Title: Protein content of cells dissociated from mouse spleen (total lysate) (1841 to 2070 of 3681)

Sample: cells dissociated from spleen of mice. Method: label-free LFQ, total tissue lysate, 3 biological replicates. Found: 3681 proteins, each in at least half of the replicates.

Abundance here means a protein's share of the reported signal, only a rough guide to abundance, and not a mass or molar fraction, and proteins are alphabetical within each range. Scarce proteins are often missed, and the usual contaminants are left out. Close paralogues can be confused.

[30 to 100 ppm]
Abcf1 (ATP-binding cassette sub-family F member 1) [Q6P542]; Abhd12 (Lysophosphatidylserine lipase ABHD12) [Q99LR1]; Abi3 (ABI gene family member 3) [Q8BYZ1]; Ablim1 (Actin-binding LIM protein 1) [Q8K4G5]; Acat2 (Acetyl-CoA acetyltransferase, cytosolic) [Q8CAY6]; Adi1 (Acireductone dioxygenase) [Q99JT9]; Afg3l2 (Mitochondrial inner membrane m-AAA protease component AFG3L2) [Q8JZQ2]; Ampd2 (AMP deaminase 2) [Q9DBT5]; Ankrd13a (Ankyrin repeat domain-containing protein 13A) [Q80UP5]; Anxa3 (Annexin A3) [O35639]; Apaf1 (Apoptotic protease-activating factor 1) [O88879]; Araf (Serine/threonine-protein kinase A-Raf) [P04627]; Arfgap1 (ADP-ribosylation factor GTPase-activating protein 1) [Q9EPJ9]; Arfgap2 (ADP-ribosylation factor GTPase-activating protein 2) [Q99K28]; Armc8 (Armadillo repeat-containing protein 8) [Q9DBR3]; Atp2b1 (Plasma membrane calcium-transporting ATPase 1) [G5E829]; Atp6v1c1 (V-type proton ATPase subunit C 1) [Q9Z1G3]; Atp6v1d (V-type proton ATPase subunit D) [P57746]; Atxn10 (Ataxin-10) [P28658]; B4galnt1 (Beta-1,4 N-acetylgalactosaminyltransferase 1) [Q09200]; Bacc1 (BPTF-associated chromatin complex component 1) [Q9DCT6]; Baz1a (Bromodomain adjacent to zinc finger domain protein 1A) [O88379]; Bccip (BRCA2 and CDKN1A-interacting protein) [Q9CWI3]; Bri3bp (BRI3-binding protein) [Q8BXV2]; Camk4 (Calcium/calmodulin-dependent protein kinase type IV) [P08414]; Card11 (Caspase recruitment domain-containing protein 11) [Q8CIS0].
Casp6 (Caspase-6) [O08738]; Cc2d1b (Coiled-coil and C2 domain-containing protein 1B) [Q8BRN9]; Ccdc22 (Coiled-coil domain-containing protein 22) [Q9JIG7]; Ccdc88b (Coiled-coil domain-containing protein 88B) [Q4QRL3]; Ccm2 (Cerebral cavernous malformations protein 2 homolog) [Q8K2Y9]; Cd19 (B-lymphocyte antigen CD19) [P25918]; Cdkn2aip (CDKN2A-interacting protein) [Q8BI72]; Cept1 (Choline/ethanolaminephosphotransferase 1) [Q8BGS7]; Cfdp1 (Craniofacial development protein 1) [O88271]; Ciao1 (Probable cytosolic iron-sulfur protein assembly protein CIAO1) [Q99KN2]; Clybl (Citramalyl-CoA lyase, mitochondrial) [Q8R4N0]; Cnot3 (CCR4-NOT transcription complex subunit 3) [Q8K0V4]; Cnot9 (CCR4-NOT transcription complex subunit 9) [Q9JKY0]; Commd3 (COMM domain-containing protein 3) [Q63829]; Cox7a2 (Cytochrome c oxidase subunit 7A2, mitochondrial) [P48771]; Creld2 (Protein disulfide isomerase Creld2) [Q9CYA0]; Crip2 (Cysteine-rich protein 2) [Q9DCT8]; Csnk1a1 (Casein kinase I isoform alpha) [Q8BK63]; Dbt (Lipoamide acyltransferase component of branched-chain alpha-keto acid dehydrogenase complex, mitochondrial) [P53395]; Dcaf8 (DDB1- and CUL4-associated factor 8) [Q8N7N5]; Dck (Deoxycytidine kinase) [P43346]; Dcun1d1 (DCN1-like protein 1) [Q9QZ73]; Derl1 (Derlin-1) [Q99J56]; Dhcr7 (7-dehydrocholesterol reductase) [O88455]; Dhrs7 (Dehydrogenase/reductase SDR family member 7) [Q9CXR1]; Dhx36 (ATP-dependent DNA/RNA helicase DHX36) [Q8VHK9].
Dnajc2 (DnaJ homolog subfamily C member 2) [P54103]; Dpp9 (Dipeptidyl peptidase 9) [Q8BVG4]; Drap1 (Dr1-associated corepressor) [Q9D6N5]; Drg2 (Developmentally-regulated GTP-binding protein 2) [Q9QXB9]; Dync1li1 (Cytoplasmic dynein 1 light intermediate chain 1) [Q8R1Q8]; Eci2 (Enoyl-CoA delta isomerase 2) [Q9WUR2]; Edc4 (Enhancer of mRNA-decapping protein 4) [Q3UJB9]; Ehd3 (EH domain-containing protein 3) [Q9QXY6]; Eipr1 (EARP and GARP complex-interacting protein 1) [Q8K0G5]; Elane (Neutrophil elastase) [Q3UP87]; Elp1 (Elongator complex protein 1) [Q7TT37]; Enoph1 (Enolase-phosphatase E1) [Q8BGB7]; Faah (Fatty-acid amide hydrolase 1) [O08914]; Faf1 (FAS-associated factor 1) [P54731]; Fam50a (Protein FAM50A) [Q9WV03]; Fbxo22 (F-box only protein 22) [Q78JE5]; Fgd2 (FYVE, RhoGEF and PH domain-containing protein 2) [Q8BY35]; Foxk1 (Forkhead box protein K1) [P42128]; Foxp1 (Forkhead box protein P1) [P58462]; Fxr1 (RNA-binding protein FXR1) [Q61584]; Fyb1 (FYN-binding protein 1) [O35601]; G3bp2 (Ras GTPase-activating protein-binding protein 2) [P97379]; Gbe1 (1,4-alpha-glucan-branching enzyme) [Q9D6Y9]; Gclc (Glutamate--cysteine ligase catalytic subunit) [P97494]; Ggct (Gamma-glutamylcyclotransferase) [Q9D7X8]; Gmpr2 (GMP reductase 2) [Q99L27].
Gnas/Gnal (Guanine nucleotide-binding protein G(s) subunit alpha isoforms XLas) [Q6R0H7]; Grap (GRB2-related adapter protein) [Q9CX99]; Grwd1 (Glutamate-rich WD repeat-containing protein 1) [Q810D6]; Gstk1 (Glutathione S-transferase kappa 1) [Q9DCM2]; Gtf2i (General transcription factor II-I) [Q9ESZ8]; Hars2 (Histidine--tRNA ligase, mitochondrial) [Q99KK9]; Helz2 (3'-5' exoribonuclease HELZ2) [E9QAM5]; Hmgb3 (High mobility group protein B3) [O54879]; Hras (GTPase HRas) [Q61411]; Hypk (Huntingtin-interacting protein K) [Q9CR41]; Igbp1 (Immunoglobulin-binding protein 1) [Q61249]; Igf2r (Cation-independent mannose-6-phosphate receptor) [Q07113]; Ilvbl (2-hydroxyacyl-CoA lyase 2) [Q8BU33]; Impdh1 (Inosine-5'-monophosphate dehydrogenase 1) [P50096]; Ipo4 (Importin-4) [Q8VI75]; Irf8 (Interferon regulatory factor 8) [P23611]; Isg15 (Ubiquitin-like protein ISG15) [Q64339]; Itgb3 (Integrin beta-3) [O54890]; Itgb5 (Integrin beta-5) [O70309]; Itpr1 (Inositol 1,4,5-trisphosphate-gated calcium channel ITPR1) [P11881]; Jpt2 (Jupiter microtubule associated homolog 2) [Q6PGH2]; Lgals3bp (Galectin-3-binding protein) [Q07797]; Lpcat3 (Lysophospholipid acyltransferase 5) [Q91V01]; Lsm14a (Protein LSM14 homolog A) [Q8K2F8]; Ly6d (Lymphocyte antigen 6D) [P35459]; Lztfl1 (Leucine zipper transcription factor-like protein 1) [Q9JHQ5].
Man1a1 (Mannosyl-oligosaccharide 1,2-alpha-mannosidase IA) [P45700]; Map2k6 (Dual specificity mitogen-activated protein kinase kinase 6) [P70236]; Mapkapk2 (MAP kinase-activated protein kinase 2) [P49138]; Mapre2 (Microtubule-associated protein RP/EB family member 2) [Q8R001]; Mavs (Mitochondrial antiviral-signaling protein) [Q8VCF0]; Mcts1 (Malignant T-cell-amplified sequence 1) [Q9DB27]; Mettl26 (Methyltransferase-like 26) [Q9DCS2]; Mrpl23 (Large ribosomal subunit protein uL23m) [O35972]; Mrpl37 (Large ribosomal subunit protein mL37) [Q921S7]; Mrpl39 (Large ribosomal subunit protein mL39) [Q9JKF7]; Mrpl41 (Large ribosomal subunit protein mL41) [Q9CQN7]; Mrps27 (Small ribosomal subunit protein mS27) [Q8BK72]; Mrto4 (mRNA turnover protein 4 homolog) [Q9D0I8]; Mthfs (5-formyltetrahydrofolate cyclo-ligase) [Q9D110]; Mtnd5 (NADH-ubiquinone oxidoreductase chain 5) [P03921]; Mtrf1 (Peptide chain release factor 1, mitochondrial) [Q8K126]; Nagk (N-acetyl-D-glucosamine kinase) [Q9QZ08]; Ndrg3 (Protein NDRG3) [Q9QYF9]; Ndufb3 (NADH dehydrogenase [ubiquinone] 1 beta subcomplex subunit 3) [Q9CQZ6]; Ndufb4 (NADH dehydrogenase [ubiquinone] 1 beta subcomplex subunit 4) [Q9CQC7]; Ndufs7 (NADH dehydrogenase [ubiquinone] iron-sulfur protein 7, mitochondrial) [Q9DC70]; Nfkbie (NF-kappa-B inhibitor epsilon) [O54910]; Nfu1 (NFU1 iron-sulfur cluster scaffold homolog, mitochondrial) [Q9QZ23]; Niban1 (Protein Niban 1) [Q3UW53]; Nln (Neurolysin, mitochondrial) [Q91YP2]; Nomo1 (BOS complex subunit NOMO1) [Q6GQT9].
Nqo2 (Ribosyldihydronicotinamide dehydrogenase [quinone]) [Q9JI75]; Nudt16l1 (Tudor-interacting repair regulator protein) [Q8VHN8]; P01638 (Ig kappa chain V-V region L6); Paox (Peroxisomal N(1)-acetyl-spermine/spermidine oxidase) [Q8C0L6]; Papss1 (Bifunctional 3'-phosphoadenosine 5'-phosphosulfate synthase 1) [Q60967]; Parn (Poly(A)-specific ribonuclease PARN) [Q8VDG3]; Pcnp (PEST proteolytic signal-containing nuclear protein) [Q6P8I4]; Pdk1 ([Pyruvate dehydrogenase (acetyl-transferring)] kinase isozyme 1, mitochondrial) [Q8BFP9]; Pef1 (Peflin) [Q8BFY6]; Pgm2l1 (Glucose 1,6-bisphosphate synthase) [Q8CAA7]; Pik3cd (Phosphatidylinositol 4,5-bisphosphate 3-kinase catalytic subunit delta isoform) [O35904]; Pik3r4 (Phosphoinositide 3-kinase regulatory subunit 4) [Q8VD65]; Pithd1 (PITH domain-containing protein 1) [Q8BWR2]; Pitpnb (Phosphatidylinositol transfer protein beta isoform) [P53811]; Plrg1 (Pleiotropic regulator 1) [Q922V4]; Pnpo (Pyridoxine-5'-phosphate oxidase) [Q91XF0]; Pon2 (Serum paraoxonase/arylesterase 2) [Q62086]; Ppm1b (Protein phosphatase 1B) [P36993]; Ppm1f (Protein phosphatase 1F) [Q8CGA0]; Prcp (Lysosomal Pro-X carboxypeptidase) [Q7TMR0]; Preb (Guanine nucleotide-exchange factor SEC12) [Q9WUQ2]; Prg2 (Bone marrow proteoglycan) [Q61878]; Prkag1 (5'-AMP-activated protein kinase subunit gamma-1) [O54950]; Prkch (Protein kinase C eta type) [P23298]; Prmt5 (Protein arginine N-methyltransferase 5) [Q8CIG8]; Prorsd1 (Prolyl-tRNA synthetase associated domain-containing protein 1) [Q9D820].
Prrc2a (Protein PRRC2A) [Q7TSC1]; Psip1 (PC4 and SFRS1-interacting protein) [Q99JF8]; Psme3ip1 (PSME3-interacting protein) [Q91WE2]; Ptcd3 (Small ribosomal subunit protein mS39) [Q14C51]; Ptgs1 (Prostaglandin G/H synthase 1) [P22437]; Ptpn2 (Tyrosine-protein phosphatase non-receptor type 2) [Q06180]; Ptpn7 (Tyrosine-protein phosphatase non-receptor type 7) [Q8BUM3]; Ptprj (Receptor-type tyrosine-protein phosphatase eta) [Q64455]; Ptrh2 (Peptidyl-tRNA hydrolase 2, mitochondrial) [Q8R2Y8]; Pus10 (tRNA pseudouridine synthase Pus10) [Q9D3U0]; Q6PIU9 (Uncharacterized protein FLJ45252 homolog); Q9D937 (Uncharacterized protein C11orf98 homolog); Rab27a (Ras-related protein Rab-27A) [Q9ERI2]; Rae1 (mRNA export factor) [Q8C570]; Rag1 (V(D)J recombination-activating protein 1) [P15919]; Rbm22 (Pre-mRNA-splicing factor RBM22) [Q8BHS3]; Rcn2 (Reticulocalbin-2) [Q8BP92]; Rdh12 (Retinol dehydrogenase 12) [Q8BYK4]; Rgs14 (Regulator of G-protein signaling 14) [P97492]; Ric8a (Chaperone Ric-8A) [Q3TIR3]; Rin3 (Ras and Rab interactor 3) [P59729]; Rnaseh2c (Ribonuclease H2 subunit C) [Q9CQ18]; Rragc/Rragd (Ras-related GTP-binding protein C) [Q99K70]; Rras2 (Ras-related protein R-Ras2) [P62071]; Rsu1 (Ras suppressor protein 1) [Q01730]; Scyl3 (Protein-associating with the carboxyl-terminal domain of ezrin) [Q9DBQ7].
Sec16a (Protein transport protein Sec16A) [E9QAT4]; Sec23a (Protein transport protein Sec23A) [Q01405]; Sf3a2 (Splicing factor 3A subunit 2) [Q62203]; Sf3b5 (Splicing factor 3B subunit 5) [Q923D4]; Slc25a13 (Electrogenic aspartate/glutamate antiporter SLC25A13, mitochondrial) [Q9QXX4]; Slc2a3 (Solute carrier family 2, facilitated glucose transporter member 3) [P32037]; Slk (STE20-like serine/threonine-protein kinase) [O54988]; Smg1 (Serine/threonine-protein kinase SMG1) [Q8BKX6]; Snrpg (Small nuclear ribonucleoprotein G) [P62309]; Spag7 (Sperm-associated antigen 7) [Q7TNE3]; Srpk1 (SRSF protein kinase 1) [O70551]; Ssbp1 (Single-stranded DNA-binding protein, mitochondrial) [Q9CYR0]; Ssu72 (RNA polymerase II subunit A C-terminal domain phosphatase SSU72) [Q9CY97]; Stat4 (Signal transducer and activator of transcription 4) [P42228]; Stk17b (Serine/threonine-protein kinase 17B) [Q8BG48]; Stoml2 (Stomatin-like protein 2, mitochondrial) [Q99JB2]; Stxbp3 (Syntaxin-binding protein 3) [Q60770]; Supt16h (FACT complex subunit SPT16) [Q920B9]; Tbc1d10c (Carabin) [Q8C9V1]; Tbc1d15 (TBC1 domain family member 15) [Q9CXF4]; Timm23 (Mitochondrial import inner membrane translocase subunit Tim23) [Q9WTQ8]; Tle3 (Transducin-like enhancer protein 3) [Q08122]; Tlr13 (Toll-like receptor 13) [Q6R5N8]; Tmem11 (Transmembrane protein 11, mitochondrial) [Q8BK08]; Tp53rkb (EKC/KEOPS complex subunit Tp53rkb) [Q99PW4]; Traf3ip3 (TRAF3-interacting JNK-activating modulator) [Q8C0G2].
Trim25 (E3 ubiquitin/ISG15 ligase TRIM25) [Q61510]; Trmt5 (tRNA (guanine(37)-N(1))-methyltransferase) [Q9D0C4]; Trpv2 (Transient receptor potential cation channel subfamily V member 2) [Q9WTR1]; Tsc22d4 (TSC22 domain family protein 4) [Q9EQN3]; Twf1 (Twinfilin-1) [Q91YR1]; Txnrd2 (Thioredoxin reductase 2, mitochondrial) [Q9JLT4]; Ube4b (Ubiquitin conjugation factor E4 B) [Q9ES00]; Ubxn7 (UBX domain-containing protein 7) [Q6P5G6]; Unc119b (Protein unc-119 homolog B) [Q8C4B4]; Urod (Uroporphyrinogen decarboxylase) [P70697]; Usp39 (Ubiquitin carboxyl-terminal hydrolase 39) [Q3TIX9]; Usp47 (Ubiquitin carboxyl-terminal hydrolase 47) [Q8BY87]; Vapb (Vesicle-associated membrane protein-associated protein B) [Q9QY76]; Vps26b (Vacuolar protein sorting-associated protein 26B) [Q8C0E2]; Vps52 (Vacuolar protein sorting-associated protein 52 homolog) [Q8C754]; Vti1b (Vesicle transport through interaction with t-SNAREs homolog 1B) [O88384]; Wbp2 (WW domain-binding protein 2) [P97765]; Wdr18 (WD repeat-containing protein 18) [Q4VBE8]; Zbp1 (Z-DNA-binding protein 1) [Q9QY24]; Zbtb8os (Protein archease) [Q505B7]; Zc3h15 (Zinc finger CCCH domain-containing protein 15) [Q3TIV5]; Zpr1 (Zinc finger protein ZPR1) [Q62384].